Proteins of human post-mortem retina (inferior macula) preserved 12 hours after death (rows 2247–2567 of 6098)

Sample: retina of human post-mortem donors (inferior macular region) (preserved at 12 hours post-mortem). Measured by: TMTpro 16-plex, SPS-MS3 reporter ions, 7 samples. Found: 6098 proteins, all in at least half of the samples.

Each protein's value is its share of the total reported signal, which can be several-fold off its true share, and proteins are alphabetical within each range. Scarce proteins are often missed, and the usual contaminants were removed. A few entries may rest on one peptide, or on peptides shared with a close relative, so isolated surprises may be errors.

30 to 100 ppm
- ABR
- ACTN2
- ADARB1
- ADPRS
- AGPAT1
- ALG1
- AMER2
- ANKMY2
- ANXA11
- APIP
- APP
- APRT
- APTX
- ARID1A
- ARK2N
- ARL1
- ARL6IP1
- ARMCX3
- ASRGL1
- ATAD3A
- ATE1
- ATP2C1
- ATP5F1E
- ATP5MF
- ATP5MK
- BAIAP2
- BANF1
- BBS4
- BBS9
- BCKDHA
- BRD3
- BTAF1
- C6orf136
- CAD
- CAMKV
- CARM1
- CCDC22
- CCDC93
- CCZ1B
- CD44
- CELF2
- CFAP20
- CFB
- CHCHD6
- CHTOP
- CLPTM1
- CNTFR
- COA3
- COA6
- COL14A1
- COL4A3
- COPZ1
- COX17
- CPE
- CRBN
- CRIP2
- CRNKL1
- CRX
- CRYBB1
- CRYZL1
- CSTF1
- CTSA
- CUL4A
- CWC15
- CYRIA
- DAAM1
- DAP3
- DHPS
- DIDO1
- DKC1
- DLG1
- DNAJB2
- DRAP1
- DYNC2H1
- EDC4
- EIF2B1
- EIF3F
- ELAC2
- EMC3
- EMC8
- ENDOD1
- ERBIN
- ESPN
- EXOC4
- FAHD2A
- FAIM2
- FAM120C
- FAM210A
- FAM3C
- FLII
- FLOT1
- FYTTD1
- G3BP1
- GABPA
- GAD1
- GALE
- GCA
- GFPT1
- GFUS
- GGPS1
- GHDC
- GLRX3
- GLRX5
- GLYR1
- GMPPB
- GNA11
- GNAI3
- GNGT2
- GNPDA2
- GOLGA2
- GOSR1
- GPR158
- GPR89A
- GSK3A
- GSK3B
- GTF2B
- HBS1L
- HCN1
- HDAC1
- HINT2
- HMBS
- HMGCL
- HSD17B8
- HYI
- IAH1
- ICAM1
- IGLC2
- IST1
- ITGA2
- ITM2B
- KCNAB2
- KCNV2
- KDSR
- KIF3B
- KIFBP
- KLC4
- KPNA3
- LACTB2
- LGALS3
- LIMS1
- LLGL1
- LRSAM1
- LSM3
- LSM6
- MACROD1
- MAP2K6
- MBOAT7
- MCCC2
- MEAK7
- METTL3
- MLF2
- MNDA
- MOB1B
- MPP1
- MRAS
- MRE11
- MRPS31
- MSRB2
- MTHFD1L
- MTMR9
- MTPN
- MTX2
- NARS2
- NAT10
- NCBP2
- NDUFB5
- NDUFC1
- NEBL
- NELFCD
- NENF
- NQO1
- NSDHL
- NT5DC1
- NTPCR
- NUP54
- NUP88
- OCRL
- OLFM1
- OPCML
- OS9
- OSBPL2
- OSBPL9
- PAFAH1B2
- PAK1
- PAPSS1
- PAXX
- PDCD5
- PDHX
- PDK1
- PDPK1
- PDXDC1
- PEX14
- PHF24
- PHF5A
- PIK3R4
- PIP4K2A
- PIP4K2C
- PKP4
- PLIN3
- PLRG1
- PMPCA
- POFUT1
- POLDIP3
- POLR2C
- POLR2E
- POLR3A
- PPFIA3
- PPIE
- PPIF
- PREB
- PRKCE
- PRXL2B
- PSPH
- PTPRK
- RAB2B
- RAP1A
- RASA1
- RBBP5
- RBM12B
- RBM22
- RDH10
- RDH13
- RDH14
- RGS9BP
- RHOB
- RIC8A
- RNF170
- RNF213
- RP1
- RPL37A
- RPLP1
- RPRD1A
- RPS5
- RSL1D1
- S100A1
- SAMD11
- SARS2
- SEC24B
- SEPHS1
- SERINC5
- SETD3
- SF3B4
- SH3GL1
- SIN3A
- SLC25A10
- SLC25A25
- SLC4A1
- SLC7A8
- SLK
- SMAP1
- SMARCA2
- SMARCB1
- SNF8
- SNW1
- SNX27
- SNX6
- SORCS2
- SPCS2
- SPRYD4
- SRRM2
- SRSF10
- STAG1
- STAG2
- STAM2
- STAU1
- STX12
- SULT1A1
- SUN2
- SURF4
- SYNGR1
- TACO1
- TANC1
- TARS2
- TBL2
- THOC6
- TIMM10
- TM7SF2
- TMED8
- TMED9
- TMEM126A
- TMEM237
- TMEM245
- TMEM65
- TMEM87A
- TMOD1
- TPRG1L
- TRA2A
- TRAPPC2L
- TRAPPC8
- TRIM3
- TRIM33
- TRNT1
- TST
- TUBAL3
- TXNDC5
- UBE4A
- UBE4B
- UBL4A
- UFD1
- UFM1
- UPF2
- UQCRH
- UROD
- UTRN
- VCPIP1
- VPS11
- VPS18
- VPS25
- VPS35L
- VPS37A
- VPS50
- VPS53
- WASF2
- WASL
- WDR11
- WDR12
- WTAP
- YBX1
- YIPF5
- ZC3H11A
- ZC3H15